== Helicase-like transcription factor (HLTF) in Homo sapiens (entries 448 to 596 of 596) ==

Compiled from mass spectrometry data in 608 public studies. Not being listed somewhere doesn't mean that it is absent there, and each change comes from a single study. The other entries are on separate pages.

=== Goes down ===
* human HEK293 cells; CC-885 (1 µM, 24 h) vs DMSO: 1.5-fold (n=3)
* human HEK293T cells; chronic heat stress 39 °C for 4 days vs 37 °C, wild type: 1.7-fold (n=3)
* human HEK293T cells; chronic heat stress 39 °C for 4 days vs 37 °C, Hsp90α knockout: 2-fold (n=3)
* human HEK293T cells; chronic heat stress 39 °C for 4 days vs 37 °C, Hsp90β knockout: 1.7-fold (n=3)
* human HEK293T cells; cysteine-free medium vs complete medium (24 h): 1.8-fold (n=4)
* human HFFF-TERT fibroblasts; vaccinia virus 12 h vs 18 h mock: 1.4-fold (n=3)
* human HFFF-TERT fibroblasts; vaccinia virus 18 h vs 18 h mock: 1.6-fold (n=3)
* human HFFF-TERT telomerase-immortalised foreskin fibroblasts; MVA infection with cytosine arabinoside (18 h) vs mock-infected: 1.4-fold (n=2)
* human HMC3 microglial cells; narciclasine (24 h) vs DMSO: 2.1-fold (n=3)
* human Hs578T breast cancer cells; CD44 siRNA knockdown vs control: 2.1-fold (n=3)
* human Huh7 hepatoma cells; MERS-CoV infection (24 h) vs mock: 1.5-fold (n=3)
* human Huh7.5 hepatoma cells transduced with lentivirus; dengue virus 2 infection vs mock, in empty-vector control cells: 2.7-fold (n=5)
* NP-40-soluble fraction of human IMR90 lung fibroblasts; replicative senescent vs proliferative: 1.5-fold (n=4)
* proliferative early-passage human IMR90 lung fibroblasts; Inflachromene (5 days) vs untreated: 2.6-fold (n=3)
* proliferative early-passage human IMR90 lung fibroblasts; DMAG-17 (3 days) vs untreated: 1.5-fold (n=3)
* proliferative early-passage human IMR90 lung fibroblasts; serum starvation (0.01% FBS, 1 day) vs complete medium: 2.2-fold (n=3)
* proliferative early-passage human IMR90 lung fibroblasts; hydrogen peroxide (2 h, lysed 24 h later) vs untreated: 1.7-fold (n=3)
* human hiPSC-derived Ngn2-induced neurons vs human hiPSCs; Ngn2-induced neurons (18 days) vs hiPSCs: 3.4-fold (n=2)
* H9 human embryonic stem cells differentiating into induced neurons by NGN2 induction; day 1 vs day 0 of neuronal differentiation: 1.9-fold (n=2)
* H9 human embryonic stem cells differentiating into induced neurons by NGN2 induction; day 2 vs day 0 of neuronal differentiation: 2.2-fold (n=2)
* H9 human embryonic stem cells differentiating into induced neurons by NGN2 induction; day 4 vs day 0 of neuronal differentiation: 2.5-fold (n=2)
* H9 human embryonic stem cells differentiating into induced neurons by NGN2 induction; day 6 vs day 0 of neuronal differentiation: 2.8-fold (n=2); this study has 4 more such comparisons
* human iPSC-derived cells carrying doxycycline-inducible NGN2, cultured feeder-free; day 7 of neuronal induction vs undifferentiated iPSCs: 3.9-fold (n=3)
* human iPSC-derived cells carrying doxycycline-inducible NGN2, cultured feeder-free; day 14 of neuronal induction vs undifferentiated iPSCs: 4-fold (n=3)
* human induced pluripotent stem cells differentiated into keratinocytes in culture; day 17 of differentiation vs day 0: 2.4-fold (n=5)
* human KOLF2.1J iPSCs differentiated into neurons in culture; day 10 of neuronal differentiation vs undifferentiated iPSCs: 2-fold (n=5)
* human KOLF2.1J iPSCs differentiated into neurons in culture; day 14 of neuronal differentiation vs undifferentiated iPSCs: 2.1-fold (n=5)
* human KOLF2.1J iPSCs differentiated into neurons in culture; day 21 of neuronal differentiation vs undifferentiated iPSCs: 2.5-fold (n=5)
* human NGN3-inducible iPSC-derived neurons (NGN3m line) differentiated in culture; day 5 vs day 0 of doxycycline-induced NGN3 differentiation: quantified only in Day 0 (n=3)
* human iPSC-derived (KOLF2.1J) neurons differentiated for 21 days; HSV-1 (MOI 0.1, 5 days) vs mock infection: 2-fold (n=3)
* human iPSC-derived (KOLF2.1J) neurons differentiated for 21 days; HSV-1 (MOI 1, 5 days) vs mock infection: 1.5-fold (n=3)
* human Ff-I01 iPSCs differentiated into hepatocyte-like cells in 2D culture; day 7 of differentiation vs day 0 iPSCs: 1.4-fold (n=3)
* human Ff-I01 iPSCs differentiated into hepatocyte-like cells in 2D culture; day 9 of differentiation vs day 0 iPSCs: 1.6-fold (n=3)
* human Ff-I01 iPSCs differentiated into hepatocyte-like cells in 2D culture; day 11 of differentiation vs day 0 iPSCs: 1.9-fold (n=3)
* human Ff-I01 iPSCs differentiated into hepatocyte-like cells in 2D culture; day 13 of differentiation vs day 0 iPSCs: 2.3-fold (n=3); this study has 2 more such comparisons
* human jejunal enteroids derived from adult stem cells; apical-out suspension culture vs Matrigel culture, both in differentiation medium for 6 days: 6.9-fold (n=4)
* human JeKo-1 mantle cell lymphoma cells with CRISPR activation; CTL019 CAR-T cells (3 days) vs no CAR-T cells, non-targeting control: 2.1-fold (n=3)
* human K029A melanoma cells; chronic BRAF-inhibitor resistant vs parental, both DMSO-treated: 1.3-fold (n=3)
* NP-40-soluble proteins of human K562 cells; heat shock (1 h recovery) vs mock shock: 1.4-fold (n=3)
* NP-40-soluble proteins of human K562 cells; heat shock (2 h recovery) vs mock shock: 1.4-fold (n=3)
* NP-40-soluble proteins of human K562 cells; heat shock (3 h recovery) vs mock shock: 1.4-fold (n=3)
* lysosomes isolated by Lyso-IP from human K562 CRISPRi cells (total lysosomal extract); ATP6V1E1 knockdown vs non-targeting control: 2.5-fold (n=3)
* immortalized human KM155C25 skeletal muscle satellite cells; differentiation day 1 (24 h) vs proliferating myoblasts (day -1): 1.4-fold (n=3)
* human LNCaP cells grown in charcoal-stripped serum medium; 10 nM R1881 vs ethanol vehicle: 2.9-fold (n=3)
* human LNCaP cells; compound T (48 h) vs DMSO: 2.1-fold (n=3)
* human MCF-7 breast cancer cells FACS-sorted from 3D spheroids; co-culture with neural progenitor cells vs spheroids alone: 1.3-fold (n=4)
* human MD55A3 melanoma cells; IFNγ (250 U/ml, 48 h) vs untreated: 4.5-fold (n=2)
* human MDA-MB-231 breast cancer cells; PLXNB2 siRNA knockdown vs control siRNA, both as clusters: 1.7-fold (n=3)
* human MDA-MB-231 breast cancer cells; CD44 siRNA knockdown vs control: 1.8-fold (n=3)
* human MDA-MB-231 breast cancer cells; palbociclib (7 days) vs DMSO, in serum-containing medium: 1.7-fold (n=2)
* human MDA-MB-231 breast cancer cells; palbociclib (7 days) vs DMSO, serum-free medium for the last 24 h: 1.8-fold (n=3)
* human MDA-MB-231 triple-negative breast cancer cells; TR-57 (150 nM, 48 h) vs DMSO vehicle: 2-fold (n=11)
* human MDA-MB-468 breast cancer cells; CD44 siRNA knockdown vs control: 1.8-fold (n=3)
* Mel-167 circulating melanoma tumor cell line with doxycycline-inducible CTTN shRNA; doxycycline-induced CTTN knockdown vs uninduced: 2-fold (n=3)
* human MM.1S multiple myeloma cells; palbociclib (24 h) vs DMSO: 1.5-fold (n=2)
* human MM.1S multiple myeloma cells; YKL-06-102 (24 h) vs DMSO: 1.5-fold (n=2)
* human NCI-H660 cells; compound T (48 h) vs DMSO: 1.7-fold (n=3)
* human OE33 oesophageal adenocarcinoma cells; radioresistant OE33R vs parental radiosensitive OE33P: 2.7-fold (n=4)
* human OMM2.5 uveal melanoma cells expressing Cas9 with a doxycycline-inducible CDS2 sgRNA; doxycycline-induced CDS2 knockout vs DMSO vehicle: 1.6-fold (n=3)
* human high-grade serous ovarian cancer cells; BCL2 inhibitor (72 h) vs DMSO: 9.2-fold (n=3)
* pancreatic cells differentiated in vitro from human embryonic stem cell line HUES8; day 59 duct-like organoids vs day 13 pancreatic progenitors: 1.3-fold (n=3)
* human PaTu-8988T pancreatic cancer cells; 5 uM brequinar (24 h) vs DMSO: 1.3-fold (n=3)
* human PC-3 prostate cancer cells; long-term zinc treatment vs untreated: 2.1-fold (n=3)
* human PC3 cells; compound T (48 h) vs DMSO: 2.7-fold (n=3)
* human PC-3 prostate cancer cells; β-boswellic acid (50 µM, 48 h) vs untreated: 1.6-fold (n=3)
* human ReNcell neural stem cells differentiated into neurons; day 3 vs day 0 of neuronal induction, 2D culture: 1.5-fold (n=2)
* human ReNcell neural stem cells differentiated into neurons; day 8 vs day 0 of neuronal induction, 2D culture: 1.9-fold (n=2)
* human ReNcell neural stem cells differentiated into neurons; day 18 vs day 0 of neuronal induction, 2D culture: 2-fold (n=2)
* human ReNcell neural stem cells differentiated into neurons; day 3 vs day 0 of neuronal induction, 3D culture: 2.2-fold (n=2); this study has 2 more such comparisons
* human SEM B-cell acute lymphoblastic leukemia cells carrying an auxin-inducible degron on CTCF; CTCF degradation by IAA (48 h) vs untreated: 1.4-fold (n=3)
* human SH-SY5Y neuroblastoma cells; differentiated vs undifferentiated, wild type: 2.1-fold (n=3)
* human SH-SY5Y neuroblastoma cells; FT671 vs DMSO, undifferentiated: 2.1-fold (n=3)
* human SH-SY5Y neuroblastoma cells; differentiation for 10 days vs undifferentiated, wild type: 2.1-fold (n=3)
* human SKBR3 cells; 10-fold excess cysteine vs complete medium (24 h): 1.7-fold (n=3)
* human SK-N-BE2 neuroblastoma cells; VZV infection (48 h) vs uninfected: 1.9-fold (n=12)
* human pluripotent stem cells differentiating into cerebral organoids; 4 days vs 0 min of differentiation: 1.4-fold (n=4)
* human SUM159 breast cancer cells; MZ1-resistant vs parental: 2.5-fold (n=4)
* human SW1222 colorectal cancer cells; hypoxia vs normoxia, both at pH 6.4: 1.9-fold (n=3)
* human THP-1 monocytic cells; 40 nM bis-HTE-dd-cGAMP for 18 h vs untreated: 1.5-fold (n=4)
* human U1 promonocytic cells latently infected with HIV-1; prostratin vs untreated: 1.6-fold (n=3)
* human U1 promonocytic cells latently infected with HIV-1; DON vs untreated: 1.7-fold (n=3)
* human U1 promonocytic cells latently infected with HIV-1; DON plus prostratin vs untreated: 1.5-fold (n=3)
* human U2OS osteosarcoma cells; Nutlin-3a (24 h) vs DMSO, in parental cells: 1.7-fold (n=10)
* human U937 promonocytic cells; prostratin vs untreated: 1.4-fold (n=3)
* human U937 promonocytic cells; DON vs untreated: 2.1-fold (n=3)
* human U937 promonocytic cells; DON plus prostratin vs untreated: 2.1-fold (n=3)
* human WI-38 fibroblast cells; aging vs control: 2.4-fold

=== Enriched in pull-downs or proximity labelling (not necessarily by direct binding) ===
* RIME pull-downs from human 42D enzalutamide-resistant prostate cancer cells; ARNTL pull-down vs IgG, enzalutamide-resistant 42D cells: 3.8-fold (n=4)
* streptavidin pull-downs of biotinylated proteins from human A549 cells expressing BRD9-TurboID vs streptavidin pull-downs of biotinylated proteins from human A549 cells expressing mCherry-TurboID; BRD9-TurboID vs mCherry-TurboID control: 3.5-fold (n=3)
* anti-CK1α immunoprecipitates from human cultured cells; wild-type (0 h) CK1α pull-down vs CK1α knockout: 2.1-fold (n=4)
* BioID streptavidin pull-downs of BirA*-ARGLU1 from human Flp-In T-REx 293 cells vs streptavidin pull-downs of BirA* control from human Flp-In T-REx 293 cells; BirA*-ARGLU1 pull-down vs BirA* alone, both vehicle-treated: 22-fold (n=2)
* BioID streptavidin pull-downs of BirA*-GR from human Flp-In T-REx 293 cells vs streptavidin pull-downs of BirA* control from human Flp-In T-REx 293 cells; BirA*-GR pull-down vs BirA* alone, both with dexamethasone: 4.3-fold (n=2)
* anti-HA pull-downs from formaldehyde-crosslinked human HAP1 cells; SRBD1-HA pull-down vs parental cells without HA tag: 2.2-fold (n=4)
* streptavidin pull-downs of biotinylated proteins from human HCT116 cells; BioID2-CLUH vs GFP-BioID2: quantified only in BioID2-CLUH (n=3)
* streptavidin pull-downs from human HCT116 cells; RPN11-tag pull-down vs untagged wild-type control, both crosslinked: quantified only in RPN11 bait (n=2)
* nascent DNA iPOND pull-downs from human HCT116 cells; EdU-biotin nascent DNA pull-down vs no biotin-azide control: quantified only in untreated (n=3)
* GFP-Trap pull-downs from human HEK-293 T-REx Flp-In cells; GFP-METTL9 pull-down vs GFP alone: quantified only in GFP-METTL9 (n=3)
* anti-Myc pull-downs from human HEK293 cells; Myc-DTX2 pull-down vs empty vector: quantified only in DTX2 (n=3)
* human HEK293T cells, nucleus proximity-labeling samples; BmTyr with Cu labeling vs untransfected: quantified only in BmTyr Cu (n=3)
* NeutrAvidin pull-downs of biotinylated proteins from human HEK293T cells expressing mitochondria-targeted BioID2 fusions; inactive ARL5A (T30N) bait vs BioID2 alone: 6-fold (n=3)
* NeutrAvidin pull-downs of biotinylated proteins from human HEK293T cells expressing mitochondria-targeted BioID2 fusions; active ARL5B (Q70L) bait vs BioID2 alone: 5.9-fold (n=3)
* Strep-Tactin pull-downs from human HEK293T cell lysate; ubiquitin pull-down vs empty beads: 330-fold (n=3)
* Strep-Tactin pull-downs from human HEK293T whole cell extract; Strep-tagged ubiquitin pull-down vs empty beads: 28-fold (n=3)
* anti-GFP chromatin pull-downs from human HEK293T cells with doxycycline-induced GFP-tagged protein; ZBTB11-GFP pull-down vs GFP alone: quantified only in ZBTB11-GFP (n=2)
* anti-GFP chromatin pull-downs from human HEK293T cells with doxycycline-induced GFP-tagged protein; ZBTB7A-GFP pull-down vs GFP alone: quantified only in ZBTB7A-GFP (n=2)
* anti-FLAG pull-downs from human HEK293T cells transiently transfected with 3xFLAG constructs; 3xFLAG-DIDO1 pull-down vs empty vector: 2.9-fold (n=3)
* anti-FLAG pull-downs from human HEK293T cells transiently transfected with 3xFLAG constructs; 3xFLAG-DIDO3 pull-down vs empty vector: 2.2-fold (n=3)
* anti-FLAG pull-downs from human HEK293T cells transiently transfected with 3xFLAG constructs; 3xFLAG-DIDO3 ΔSPOC pull-down vs empty vector: 2.1-fold (n=3)
* streptavidin-bead pull-downs from human HEK293T cell lysate; nucleosome pull-down vs empty beads: 40-fold (n=3)
* streptavidin-bead pull-downs from human HEK293T cell lysate; chromatosome (unmodified H1.2) pull-down vs empty beads: 32-fold (n=3)
* Af1521 macrodomain pull-downs from human HEK293T cells expressing YFP-PARP14 vs empty control-bead pull-downs from human HEK293T cells expressing YFP-PARP14; Af1521 beads vs empty beads, with wild-type PARP14 expressed: 3-fold (n=5, technical repeats)
* Af1521 macrodomain pull-downs from human HEK293T cells expressing YFP-PARP14 vs empty control-bead pull-downs from human HEK293T cells expressing YFP-PARP14; Af1521 beads vs empty beads, with macrodomain 1 mutant PARP14 expressed: 3.2-fold (n=5, technical repeats)
* streptavidin pull-downs of biotinylated proteins from live human HEK293T cells expressing APEX2 constructs; APEX2-lamin A fusion vs free APEX2: 2.4-fold (n=4)
* lysates of interferon-treated, differentiated HBV-replicating HepG2H1.3 cells, pulled down with streptavidin beads; single-stranded DNA oligomer 033 pull-down vs beads only: 14-fold (n=4)
* lysates of interferon-treated, differentiated HBV-replicating HepG2H1.3 cells, pulled down with streptavidin beads; single-stranded DNA oligomer 034 pull-down vs beads only: 6-fold (n=4)
* lysates of interferon-treated, differentiated HBV-replicating HepG2H1.3 cells, pulled down with streptavidin beads; double-stranded DNA oligomer 033 pull-down vs beads only: 8.8-fold (n=4)
* anti-His magnetic bead pull-downs from lysates of human Huh7 cells; His-VHHp62 pull-down vs beads without VHHp62: quantified only in WT VHHp62 (n=3)
* RNA-binding protein pull-downs from human Jurkat T cells co-incubated with EVs from RBE cells; EV RNA-tagged pull-down vs control, 3 h co-incubation: quantified only in EV RNA 3 h (n=3)
* ChIP pull-downs of crosslinked chromatin from human Jurkat cells; MYB ChIP vs IgG ChIP, both DMSO-treated: 2.6-fold (n=4)
* ChIP pull-downs of crosslinked chromatin from human Jurkat cells; MYB ChIP vs IgG ChIP, both dTAG-treated: 2.3-fold (n=4)
* RIME pull-downs from human LNCaP prostate cancer cells; ARNTL pull-down vs IgG, cells in FBS: 3-fold (n=4)
* RIME pull-downs from human LNCaP prostate cancer cells; ARNTL pull-down vs IgG, cells treated with enzalutamide for 48 h: 3-fold (n=4)
* BAR pull-downs from human MCF7 cells; ERα BAR vs no-primary-antibody control: quantified only in ERα BAR (n=3)
* His6-tagged bait pull-downs on m-IMAC columns from human MCF-7 cell lysate; His6-Max pull-down vs His6-GFP control pull-down: 3-fold (n=3, technical repeats)
* anti-HA pull-downs from human SK-N-BE2 neuroblastoma cells expressing HA-tagged proteins; HA-NPHP4 wild-type pull-down vs HA-GFP alone: 2-fold (n=4)
* anti-HA pull-downs from human SK-N-BE2 neuroblastoma cells expressing HA-tagged proteins; HA-NPHP4 S862N pull-down vs HA-GFP alone: 2-fold (n=4)
* Ni-NTA pull-downs of RNF4-TULIP2 constructs from human U2OS cells; RNF4-TULIP2 pull-down vs RNF4-TULIP2-ΔGG pull-down: quantified only in RNF4-TULIP2 (n=2)
* anti-GFP nanobody pull-downs from nuclear extracts of human U2OS cells; YFP-PML pull-down vs wild-type control pull-down, both untreated: 2.4-fold (n=4)
* anti-GFP nanobody pull-downs from nuclear extracts of human U2OS cells; YFP-PML pull-down vs wild-type control pull-down, both treated with 1 uM arsenic for 2 h: 2.7-fold (n=4)
* anti-GFP pull-downs from human U2OS cells; GFP-TPX2 pull-down vs GFP alone: quantified only in GFP-TPX2 (n=3)
* streptavidin pull-downs from human U2OS Flp-In T-REx cells expressing TurboID fusions, induced with tetracycline for 24 h; TurboID-TAp53β pull-down vs TurboID alone: 3.3-fold (n=3)
* streptavidin pull-downs from human U2OS Flp-In T-REx cells expressing TurboID fusions, induced with tetracycline for 24 h; TurboID-Δ133p53α pull-down vs TurboID alone: 4.7-fold (n=3)
* streptavidin pull-downs from human U2OS Flp-In T-REx cells expressing TurboID fusions, induced with tetracycline for 24 h; TurboID-Δ40p53α pull-down vs TurboID alone: 10-fold (n=3)

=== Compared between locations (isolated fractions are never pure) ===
* Homo sapiens; fibroblasts vs iPSCs: 1.6-fold lower (n=3)
* Homo sapiens; foreskin fibroblasts vs H9 embryonic stem cells: 1.3-fold lower (n=3)
* Homo sapiens; immortalized HCMEC/D3 cells vs primary HBMVEC: 1.7-fold higher (n=3)
* Homo sapiens HEK293F cells; nuclear fraction vs cytoplasmic fraction: 4.3-fold higher (n=4)
* human HEK293T cells expressing cleavable epitope-tagged REEP5; microsomes vs cell lysate: 1.4-fold lower (n=3)
* Homo sapiens; HepG2 cells vs PH5CH hepatocytes: 1.8-fold lower (n=3)
* Homo sapiens; HT-29 cells vs iPSCs: 12-fold lower (n=3)
* human neural stem cells; nucleus vs whole cell input: 2.6-fold higher (n=4)
* human neural stem cells; nucleus vs cytosol: 4.3-fold higher (n=4)
* Homo sapiens; RKO cells vs iPSCs: 21-fold lower (n=3)

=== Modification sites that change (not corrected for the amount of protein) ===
* K112 acetylation (Q14527): human HAP1 cells; MS-275 (3 µM, 24 h) vs untreated: 1.5-fold higher (n=3)
* S397 and/or S398 and/or S400 phosphorylation (Q14527): human Jurkat T cells; activation for 6 h vs unstimulated: 2.4-fold higher (n=3)
* S398 phosphorylation (Q14527): human OVCAR5 ovarian cancer cells; cisplatin for 24 h vs untreated, V5-CT45 cells: 3.3-fold higher (n=4)
* S400 phosphorylation (Q14527): human OVCAR5 ovarian cancer cells; cisplatin for 24 h vs untreated, V5-CT45 cells: 6.1-fold higher (n=4)
* S635 phosphorylation (Q14527): human PANC-1 pancreatic carcinoma cells; vvDD-IL2 vaccinia virus infection vs mock: 1.5-fold lower (n=4)
* S635 phosphorylation (Q14527): human RPE-1 retinal pigment epithelial cells; DYRK1A(WT)-SFB overexpression vs parental: 1.7-fold lower (n=4)